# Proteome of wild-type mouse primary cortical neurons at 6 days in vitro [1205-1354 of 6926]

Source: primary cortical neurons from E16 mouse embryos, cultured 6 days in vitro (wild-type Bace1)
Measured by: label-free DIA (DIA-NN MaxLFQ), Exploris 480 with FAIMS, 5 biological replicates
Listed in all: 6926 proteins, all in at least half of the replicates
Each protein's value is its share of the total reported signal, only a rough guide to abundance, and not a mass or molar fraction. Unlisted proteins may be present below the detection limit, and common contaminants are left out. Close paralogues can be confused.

{"gene": "Ncald", "protein_id": "Q91X97", "protein_name": "Neurocalcin-delta", "amount (%)": 0.012, "found_in": "5/5"}
{"gene": "Stub1", "protein_id": "Q9WUD1", "protein_name": "E3 ubiquitin-protein ligase CHIP", "amount (%)": 0.012, "found_in": "5/5"}
{"gene": "Psmd9", "protein_id": "Q9CR00", "protein_name": "26S proteasome non-ATPase regulatory subunit 9", "amount (%)": 0.012, "found_in": "5/5"}
{"gene": "Ppme1", "protein_id": "Q8BVQ5", "protein_name": "Protein phosphatase methylesterase 1", "amount (%)": 0.012, "found_in": "5/5"}
{"gene": "Armc10", "protein_id": "Q9D0L7", "protein_name": "Armadillo repeat-containing protein 10", "amount (%)": 0.012, "found_in": "5/5"}
{"gene": "Clic4", "protein_id": "Q9QYB1", "protein_name": "Chloride intracellular channel protein 4", "amount (%)": 0.012, "found_in": "5/5"}
{"gene": "Slc6a11", "protein_id": "P31650", "protein_name": "Sodium- and chloride-dependent GABA transporter 3", "amount (%)": 0.012, "found_in": "5/5"}
{"gene": "Adprh", "protein_id": "P54923", "protein_name": "ADP-ribosylhydrolase ARH1", "amount (%)": 0.012, "found_in": "5/5"}
{"gene": "Src", "protein_id": "P05480", "protein_name": "Proto-oncogene tyrosine-protein kinase Src", "amount (%)": 0.012, "found_in": "5/5"}
{"gene": "Nln", "protein_id": "Q91YP2", "protein_name": "Neurolysin, mitochondrial", "amount (%)": 0.012, "found_in": "5/5"}
{"gene": "Abcd3", "protein_id": "P55096", "protein_name": "ATP-binding cassette sub-family D member 3", "amount (%)": 0.012, "found_in": "5/5"}
{"gene": "Srsf11", "protein_id": "E9Q6E5", "protein_name": "Serine and arginine-rich-splicing factor 11", "amount (%)": 0.012, "found_in": "5/5"}
{"gene": "Psme2", "protein_id": "P97372", "protein_name": "Proteasome activator complex subunit 2", "amount (%)": 0.012, "found_in": "5/5"}
{"gene": "Pfdn6", "protein_id": "Q03958", "protein_name": "Prefoldin subunit 6", "amount (%)": 0.012, "found_in": "5/5"}
{"gene": "Sec31a", "protein_id": "Q3UPL0", "protein_name": "Protein transport protein Sec31A", "amount (%)": 0.012, "found_in": "5/5"}
{"gene": "Mtcl3", "protein_id": "Q6NZL0", "protein_name": "Microtubule cross-linking factor 3", "amount (%)": 0.012, "found_in": "5/5"}
{"gene": "Ndufv2", "protein_id": "Q9D6J6", "protein_name": "NADH dehydrogenase [ubiquinone] flavoprotein 2, mitochondrial", "amount (%)": 0.012, "found_in": "5/5"}
{"gene": "Ppp2r5c", "protein_id": "Q60996", "protein_name": "Serine/threonine-protein phosphatase 2A 56 kDa regulatory subunit gamma isoform", "amount (%)": 0.012, "found_in": "5/5"}
{"gene": "Ncdn", "protein_id": "Q9Z0E0", "protein_name": "Neurochondrin", "amount (%)": 0.012, "found_in": "5/5"}
{"gene": "Cpd", "protein_id": "O89001", "protein_name": "Carboxypeptidase D", "amount (%)": 0.012, "found_in": "5/5"}
{"gene": "Chmp2a", "protein_id": "Q9DB34", "protein_name": "Charged multivesicular body protein 2a", "amount (%)": 0.012, "found_in": "5/5"}
{"gene": "Brk1", "protein_id": "Q91VR8", "protein_name": "Protein BRICK1", "amount (%)": 0.012, "found_in": "5/5"}
{"gene": "Spr", "protein_id": "Q64105", "protein_name": "Sepiapterin reductase", "amount (%)": 0.012, "found_in": "5/5"}
{"gene": "Lcmt1", "protein_id": "A0A0U1RNF2", "protein_name": "Leucine carboxyl methyltransferase 1", "amount (%)": 0.012, "found_in": "5/5"}
{"gene": "Rnf14", "protein_id": "Q9JI90", "protein_name": "E3 ubiquitin-protein ligase RNF14", "amount (%)": 0.012, "found_in": "5/5"}
{"gene": "Copg1", "protein_id": "Q9QZE5", "protein_name": "Coatomer subunit gamma-1", "amount (%)": 0.012, "found_in": "5/5"}
{"gene": "Pbdc1", "protein_id": "Q9D0B6", "protein_name": "Protein PBDC1", "amount (%)": 0.012, "found_in": "5/5"}
{"gene": "Anp32e", "protein_id": "P97822", "protein_name": "Acidic leucine-rich nuclear phosphoprotein 32 family member E", "amount (%)": 0.012, "found_in": "5/5"}
{"gene": "Capns1", "protein_id": "O88456", "protein_name": "Calpain small subunit 1", "amount (%)": 0.012, "found_in": "5/5"}
{"gene": "Pdcd6ip", "protein_id": "Q9WU78", "protein_name": "Programmed cell death 6-interacting protein", "amount (%)": 0.012, "found_in": "5/5"}
{"gene": "Carmil1", "protein_id": "Q6EDY6", "protein_name": "F-actin-uncapping protein LRRC16A", "amount (%)": 0.012, "found_in": "5/5"}
{"gene": "Pals2", "protein_id": "Q9JLB0", "protein_name": "Protein PALS2", "amount (%)": 0.012, "found_in": "5/5"}
{"gene": "Gnai1", "protein_id": "B2RSH2", "protein_name": "Guanine nucleotide-binding protein G(i) subunit alpha-1", "amount (%)": 0.012, "found_in": "5/5"}
{"gene": "Eri3", "protein_id": "Q8C460", "protein_name": "ERI1 exoribonuclease 3", "amount (%)": 0.012, "found_in": "5/5"}
{"gene": "Fkbp5", "protein_id": "Q64378", "protein_name": "Peptidyl-prolyl cis-trans isomerase FKBP5", "amount (%)": 0.012, "found_in": "5/5"}
{"gene": "Tusc3", "protein_id": "Q8BTV1", "protein_name": "Dolichyl-diphosphooligosaccharide--protein glycosyltransferase subunit TUSC3", "amount (%)": 0.012, "found_in": "5/5"}
{"gene": "Psph", "protein_id": "Q99LS3", "protein_name": "Phosphoserine phosphatase", "amount (%)": 0.012, "found_in": "5/5"}
{"gene": "Ist1", "protein_id": "Q9CX00", "protein_name": "IST1 homolog", "amount (%)": 0.012, "found_in": "5/5"}
{"gene": "Drg1", "protein_id": "P32233", "protein_name": "Developmentally-regulated GTP-binding protein 1", "amount (%)": 0.012, "found_in": "5/5"}
{"gene": "Cops6", "protein_id": "O88545", "protein_name": "COP9 signalosome complex subunit 6", "amount (%)": 0.012, "found_in": "5/5"}
{"gene": "Prkar2a", "protein_id": "P12367", "protein_name": "cAMP-dependent protein kinase type II-alpha regulatory subunit", "amount (%)": 0.012, "found_in": "5/5"}
{"gene": "Coro1b", "protein_id": "Q9WUM3", "protein_name": "Coronin-1B", "amount (%)": 0.012, "found_in": "5/5"}
{"gene": "Hacd3", "protein_id": "Q8K2C9", "protein_name": "Very-long-chain (3R)-3-hydroxyacyl-CoA dehydratase 3", "amount (%)": 0.012, "found_in": "5/5"}
{"gene": "Ndufb6", "protein_id": "Q3UIU2", "protein_name": "NADH dehydrogenase [ubiquinone] 1 beta subcomplex subunit 6", "amount (%)": 0.012, "found_in": "5/5"}
{"gene": "Rpl37a", "protein_id": "P61514", "protein_name": "Large ribosomal subunit protein eL43", "amount (%)": 0.012, "found_in": "5/5"}
{"gene": "Ina", "protein_id": "P46660", "protein_name": "Alpha-internexin", "amount (%)": 0.012, "found_in": "5/5"}
{"gene": "C1qbp", "protein_id": "O35658", "protein_name": "Complement component 1 Q subcomponent-binding protein, mitochondrial", "amount (%)": 0.012, "found_in": "5/5"}
{"gene": "Sod2", "protein_id": "P09671", "protein_name": "Superoxide dismutase [Mn], mitochondrial", "amount (%)": 0.012, "found_in": "5/5"}
{"gene": "Rabgap1", "protein_id": "A2AWA9", "protein_name": "Rab GTPase-activating protein 1", "amount (%)": 0.012, "found_in": "5/5"}
{"gene": "Fam98b", "protein_id": "Q80VD1", "protein_name": "Protein FAM98B", "amount (%)": 0.012, "found_in": "5/5"}
{"gene": "Metap2", "protein_id": "O08663", "protein_name": "Methionine aminopeptidase 2", "amount (%)": 0.012, "found_in": "5/5"}
{"gene": "Armc6", "protein_id": "Q8BNU0", "protein_name": "Armadillo repeat-containing protein 6", "amount (%)": 0.012, "found_in": "5/5"}
{"gene": "Purb", "protein_id": "O35295", "protein_name": "Transcriptional regulator protein Pur-beta", "amount (%)": 0.012, "found_in": "5/5"}
{"gene": "Ptpn11", "protein_id": "P35235", "protein_name": "Tyrosine-protein phosphatase non-receptor type 11", "amount (%)": 0.012, "found_in": "5/5"}
{"gene": "Ppm1g", "protein_id": "Q61074", "protein_name": "Protein phosphatase 1G", "amount (%)": 0.012, "found_in": "5/5"}
{"gene": "Celf4", "protein_id": "Q7TSY6", "protein_name": "CUGBP Elav-like family member 4", "amount (%)": 0.012, "found_in": "5/5"}
{"gene": "Gstm5", "protein_id": "P48774", "protein_name": "Glutathione S-transferase Mu 5", "amount (%)": 0.012, "found_in": "5/5"}
{"gene": "Cyb5a", "protein_id": "P56395", "protein_name": "Cytochrome b5", "amount (%)": 0.012, "found_in": "5/5"}
{"gene": "Ndufb2", "protein_id": "Q9CPU2", "protein_name": "NADH dehydrogenase [ubiquinone] 1 beta subcomplex subunit 2, mitochondrial", "amount (%)": 0.012, "found_in": "5/5"}
{"gene": "Cdkn1b", "protein_id": "P46414", "protein_name": "Cyclin-dependent kinase inhibitor 1B", "amount (%)": 0.012, "found_in": "5/5"}
{"gene": "Clic1", "protein_id": "Q9Z1Q5", "protein_name": "Chloride intracellular channel protein 1", "amount (%)": 0.012, "found_in": "5/5"}
{"gene": "Ttll12", "protein_id": "Q3UDE2", "protein_name": "Tubulin--tyrosine ligase-like protein 12", "amount (%)": 0.012, "found_in": "5/5"}
{"gene": "Nipsnap2", "protein_id": "O55126", "protein_name": "Protein NipSnap homolog 2", "amount (%)": 0.012, "found_in": "5/5"}
{"gene": "Slc32a1", "protein_id": "O35633", "protein_name": "Vesicular inhibitory amino acid transporter", "amount (%)": 0.012, "found_in": "5/5"}
{"gene": "Dmap1", "protein_id": "Q9JI44", "protein_name": "DNA methyltransferase 1-associated protein 1", "amount (%)": 0.012, "found_in": "5/5"}
{"gene": "Rangap1", "protein_id": "P46061", "protein_name": "Ran GTPase-activating protein 1", "amount (%)": 0.012, "found_in": "5/5"}
{"gene": "Ndufa6", "protein_id": "Q9CQZ5", "protein_name": "NADH dehydrogenase [ubiquinone] 1 alpha subcomplex subunit 6", "amount (%)": 0.012, "found_in": "5/5"}
{"gene": "Tmsb15b1", "protein_id": "A2AF31", "protein_name": "Thymosin beta", "amount (%)": 0.012, "found_in": "3/5"}
{"gene": "Ndufa5", "protein_id": "Q9CPP6", "protein_name": "NADH dehydrogenase [ubiquinone] 1 alpha subcomplex subunit 5", "amount (%)": 0.012, "found_in": "5/5"}
{"gene": "Nedd4", "protein_id": "P46935", "protein_name": "E3 ubiquitin-protein ligase NEDD4", "amount (%)": 0.012, "found_in": "5/5"}
{"gene": "Eif5", "protein_id": "P59325", "protein_name": "Eukaryotic translation initiation factor 5", "amount (%)": 0.012, "found_in": "5/5"}
{"gene": "Gphn", "protein_id": "Q8BUV3", "protein_name": "Gephyrin", "amount (%)": 0.012, "found_in": "5/5"}
{"gene": "Mapk3", "protein_id": "Q63844", "protein_name": "Mitogen-activated protein kinase 3", "amount (%)": 0.012, "found_in": "5/5"}
{"gene": "Map2k6", "protein_id": "P70236", "protein_name": "Dual specificity mitogen-activated protein kinase kinase 6", "amount (%)": 0.012, "found_in": "5/5"}
{"gene": "Epb41l3", "protein_id": "Q9WV92", "protein_name": "Band 4.1-like protein 3", "amount (%)": 0.012, "found_in": "5/5"}
{"gene": "Psmb5", "protein_id": "O55234", "protein_name": "Proteasome subunit beta type-5", "amount (%)": 0.012, "found_in": "5/5"}
{"gene": "Srgap3", "protein_id": "Q812A2", "protein_name": "SLIT-ROBO Rho GTPase-activating protein 3", "amount (%)": 0.012, "found_in": "5/5"}
{"gene": "Gng12", "protein_id": "Q9DAS9", "protein_name": "Guanine nucleotide-binding protein G(I)/G(S)/G(O) subunit gamma-12", "amount (%)": 0.012, "found_in": "5/5"}
{"gene": "Sf1", "protein_id": "Q64213", "protein_name": "Splicing factor 1", "amount (%)": 0.012, "found_in": "5/5"}
{"gene": "Synj1", "protein_id": "Q8CHC4", "protein_name": "Synaptojanin-1", "amount (%)": 0.011, "found_in": "5/5"}
{"gene": "Ptbp1", "protein_id": "P17225", "protein_name": "Polypyrimidine tract-binding protein 1", "amount (%)": 0.011, "found_in": "5/5"}
{"gene": "Emd", "protein_id": "O08579", "protein_name": "Emerin", "amount (%)": 0.011, "found_in": "5/5"}
{"gene": "Rbm14", "protein_id": "Q8C2Q3", "protein_name": "RNA-binding protein 14", "amount (%)": 0.011, "found_in": "5/5"}
{"gene": "Atp6v1c1", "protein_id": "Q9Z1G3", "protein_name": "V-type proton ATPase subunit C 1", "amount (%)": 0.011, "found_in": "5/5"}
{"gene": "Dip2a", "protein_id": "Q8BWT5", "protein_name": "Disco-interacting protein 2 homolog A", "amount (%)": 0.011, "found_in": "5/5"}
{"gene": "Rnpep", "protein_id": "Q8VCT3", "protein_name": "Aminopeptidase B", "amount (%)": 0.011, "found_in": "5/5"}
{"gene": "Nos1", "protein_id": "Q9Z0J4", "protein_name": "Nitric oxide synthase 1", "amount (%)": 0.011, "found_in": "5/5"}
{"gene": "Napg", "protein_id": "Q9CWZ7", "protein_name": "Gamma-soluble NSF attachment protein", "amount (%)": 0.011, "found_in": "5/5"}
{"gene": "Pcmt1", "protein_id": "P23506", "protein_name": "Protein-L-isoaspartate(D-aspartate) O-methyltransferase", "amount (%)": 0.011, "found_in": "5/5"}
{"gene": "Gtf2i", "protein_id": "Q9ESZ8", "protein_name": "General transcription factor II-I", "amount (%)": 0.011, "found_in": "5/5"}
{"gene": "Ndufb4", "protein_id": "Q9CQC7", "protein_name": "NADH dehydrogenase [ubiquinone] 1 beta subcomplex subunit 4", "amount (%)": 0.011, "found_in": "5/5"}
{"gene": "Flnb", "protein_id": "Q80X90", "protein_name": "Filamin-B", "amount (%)": 0.011, "found_in": "5/5"}
{"gene": "Cyth3/Cyth2/Cyth1", "protein_id": "O08967", "protein_name": "Cytohesin-3", "amount (%)": 0.011, "found_in": "5/5"}
{"gene": "Sec23a", "protein_id": "Q01405", "protein_name": "Protein transport protein Sec23A", "amount (%)": 0.011, "found_in": "5/5"}
{"gene": "Grb2", "protein_id": "Q60631", "protein_name": "Growth factor receptor-bound protein 2", "amount (%)": 0.011, "found_in": "5/5"}
{"gene": "Cd47", "protein_id": "Q61735", "protein_name": "Leukocyte surface antigen CD47", "amount (%)": 0.011, "found_in": "5/5"}
{"gene": "Ivd", "protein_id": "Q9JHI5", "protein_name": "Isovaleryl-CoA dehydrogenase, mitochondrial", "amount (%)": 0.011, "found_in": "5/5"}
{"gene": "Ndufa11", "protein_id": "Q9D8B4", "protein_name": "NADH dehydrogenase [ubiquinone] 1 alpha subcomplex subunit 11", "amount (%)": 0.011, "found_in": "5/5"}
{"gene": "Khdrbs3", "protein_id": "Q9R226", "protein_name": "KH domain-containing, RNA-binding, signal transduction-associated protein 3", "amount (%)": 0.011, "found_in": "5/5"}
{"gene": "Ptprs", "protein_id": "B0V2N1", "protein_name": "Receptor-type tyrosine-protein phosphatase S", "amount (%)": 0.011, "found_in": "5/5"}
{"gene": "Rps23", "protein_id": "P62267", "protein_name": "Small ribosomal subunit protein uS12", "amount (%)": 0.011, "found_in": "5/5"}
{"gene": "Pgp", "protein_id": "Q8CHP8", "protein_name": "Glycerol-3-phosphate phosphatase", "amount (%)": 0.011, "found_in": "5/5"}
{"gene": "Ogt", "protein_id": "Q8CGY8", "protein_name": "UDP-N-acetylglucosamine--peptide N-acetylglucosaminyltransferase 110 kDa subunit", "amount (%)": 0.011, "found_in": "5/5"}
{"gene": "Ipo4", "protein_id": "Q8VI75", "protein_name": "Importin-4", "amount (%)": 0.011, "found_in": "5/5"}
{"gene": "Ubxn1", "protein_id": "Q922Y1", "protein_name": "UBX domain-containing protein 1", "amount (%)": 0.011, "found_in": "5/5"}
{"gene": "Acyp1", "protein_id": "P56376", "protein_name": "Acylphosphatase-1", "amount (%)": 0.011, "found_in": "5/5"}
{"gene": "Qki", "protein_id": "Q9QYS9", "protein_name": "KH domain-containing RNA-binding protein QKI", "amount (%)": 0.011, "found_in": "5/5"}
{"gene": "Rps15", "protein_id": "P62843", "protein_name": "Small ribosomal subunit protein uS19", "amount (%)": 0.011, "found_in": "5/5"}
{"gene": "Gpx4", "protein_id": "O70325", "protein_name": "Phospholipid hydroperoxide glutathione peroxidase GPX4", "amount (%)": 0.011, "found_in": "5/5"}
{"gene": "Ufm1", "protein_id": "P61961", "protein_name": "Ubiquitin-fold modifier 1", "amount (%)": 0.011, "found_in": "5/5"}
{"gene": "Ythdf3", "protein_id": "Q8BYK6", "protein_name": "YTH domain-containing family protein 3", "amount (%)": 0.011, "found_in": "5/5"}
{"gene": "Hgs", "protein_id": "Q99LI8", "protein_name": "Hepatocyte growth factor-regulated tyrosine kinase substrate", "amount (%)": 0.011, "found_in": "5/5"}
{"gene": "Crk", "protein_id": "Q64010", "protein_name": "Adapter molecule crk", "amount (%)": 0.011, "found_in": "5/5"}
{"gene": "Srp54", "protein_id": "P14576", "protein_name": "Signal recognition particle subunit SRP54", "amount (%)": 0.011, "found_in": "5/5"}
{"gene": "Capza2", "protein_id": "P47754", "protein_name": "F-actin-capping protein subunit alpha-2", "amount (%)": 0.011, "found_in": "5/5"}
{"gene": "Cryzl1", "protein_id": "Q921W4", "protein_name": "Quinone oxidoreductase-like protein 1", "amount (%)": 0.011, "found_in": "5/5"}
{"gene": "Tmx2", "protein_id": "Q9D710", "protein_name": "Thioredoxin-related transmembrane protein 2", "amount (%)": 0.011, "found_in": "5/5"}
{"gene": "Tars1", "protein_id": "Q9D0R2", "protein_name": "Threonine--tRNA ligase 1, cytoplasmic", "amount (%)": 0.011, "found_in": "5/5"}
{"gene": "Snrpg", "protein_id": "P62309", "protein_name": "Small nuclear ribonucleoprotein G", "amount (%)": 0.011, "found_in": "5/5"}
{"gene": "Mien1", "protein_id": "Q9CQ86", "protein_name": "Migration and invasion enhancer 1", "amount (%)": 0.011, "found_in": "5/5"}
{"gene": "Rala/Ralb", "protein_id": "P63321", "protein_name": "Ras-related protein Ral-A", "amount (%)": 0.011, "found_in": "5/5"}
{"gene": "Atp8a1", "protein_id": "P70704", "protein_name": "Phospholipid-transporting ATPase IA", "amount (%)": 0.011, "found_in": "5/5"}
{"gene": "Faf2", "protein_id": "Q3TDN2", "protein_name": "FAS-associated factor 2", "amount (%)": 0.011, "found_in": "5/5"}
{"gene": "Hpcal1", "protein_id": "P62748", "protein_name": "Hippocalcin-like protein 1", "amount (%)": 0.011, "found_in": "5/5"}
{"gene": "Ptpa", "protein_id": "P58389", "protein_name": "Serine/threonine-protein phosphatase 2A activator", "amount (%)": 0.011, "found_in": "5/5"}
{"gene": "Actr10", "protein_id": "Q9QZB7", "protein_name": "Actin-related protein 10", "amount (%)": 0.011, "found_in": "5/5"}
{"gene": "Srrt", "protein_id": "Q99MR6", "protein_name": "Serrate RNA effector molecule homolog", "amount (%)": 0.011, "found_in": "5/5"}
{"gene": "Msn", "protein_id": "P26041", "protein_name": "Moesin", "amount (%)": 0.011, "found_in": "5/5"}
{"gene": "Itsn1", "protein_id": "Q9Z0R4", "protein_name": "Intersectin-1", "amount (%)": 0.011, "found_in": "5/5"}
{"gene": "Scp2", "protein_id": "P32020", "protein_name": "Sterol carrier protein 2", "amount (%)": 0.011, "found_in": "5/5"}
{"gene": "Acadl", "protein_id": "P51174", "protein_name": "Long-chain specific acyl-CoA dehydrogenase, mitochondrial", "amount (%)": 0.011, "found_in": "5/5"}
{"gene": "App", "protein_id": "P12023", "protein_name": "Amyloid-beta precursor protein", "amount (%)": 0.011, "found_in": "5/5"}
{"gene": "Rbbp7", "protein_id": "Q60973", "protein_name": "Histone-binding protein RBBP7", "amount (%)": 0.011, "found_in": "5/5"}
{"gene": "Pspc1", "protein_id": "Q8R326", "protein_name": "Paraspeckle component 1", "amount (%)": 0.011, "found_in": "5/5"}
{"gene": "Rab21", "protein_id": "P35282", "protein_name": "Ras-related protein Rab-21", "amount (%)": 0.011, "found_in": "5/5"}
{"gene": "Gcn1", "protein_id": "E9PVA8", "protein_name": "Stalled ribosome sensor GCN1", "amount (%)": 0.011, "found_in": "5/5"}
{"gene": "Psme3", "protein_id": "P61290", "protein_name": "Proteasome activator complex subunit 3", "amount (%)": 0.011, "found_in": "5/5"}
{"gene": "Ehd3/Ehd1", "protein_id": "Q9QXY6", "protein_name": "EH domain-containing protein 3", "amount (%)": 0.011, "found_in": "5/5"}
{"gene": "Vamp2", "protein_id": "P63044", "protein_name": "Vesicle-associated membrane protein 2", "amount (%)": 0.011, "found_in": "5/5"}
{"gene": "Lsm8", "protein_id": "Q6ZWM4", "protein_name": "U6 snRNA-associated Sm-like protein LSm8", "amount (%)": 0.011, "found_in": "5/5"}
{"gene": "Vapb", "protein_id": "Q9QY76", "protein_name": "Vesicle-associated membrane protein-associated protein B", "amount (%)": 0.011, "found_in": "5/5"}
{"gene": "Lman2l", "protein_id": "P59481", "protein_name": "VIP36-like protein", "amount (%)": 0.011, "found_in": "5/5"}
{"gene": "Cops5", "protein_id": "O35864", "protein_name": "COP9 signalosome complex subunit 5", "amount (%)": 0.011, "found_in": "5/5"}
{"gene": "Cyct/Cycs", "protein_id": "P00015", "protein_name": "Cytochrome c, testis-specific", "amount (%)": 0.011, "found_in": "5/5"}
{"gene": "Dnajc7", "protein_id": "Q9QYI3", "protein_name": "DnaJ homolog subfamily C member 7", "amount (%)": 0.011, "found_in": "5/5"}
{"gene": "Snx2", "protein_id": "Q9CWK8", "protein_name": "Sorting nexin-2", "amount (%)": 0.011, "found_in": "5/5"}
{"gene": "Lzic", "protein_id": "Q8K3C3", "protein_name": "Protein LZIC", "amount (%)": 0.011, "found_in": "5/5"}
{"gene": "Atad1", "protein_id": "Q9D5T0", "protein_name": "Outer mitochondrial transmembrane helix translocase", "amount (%)": 0.011, "found_in": "5/5"}
{"gene": "Tagln2", "protein_id": "Q9WVA4", "protein_name": "Transgelin-2", "amount (%)": 0.011, "found_in": "5/5"}
{"gene": "Acot1", "protein_id": "O55137", "protein_name": "Acyl-coenzyme A thioesterase 1", "amount (%)": 0.011, "found_in": "5/5"}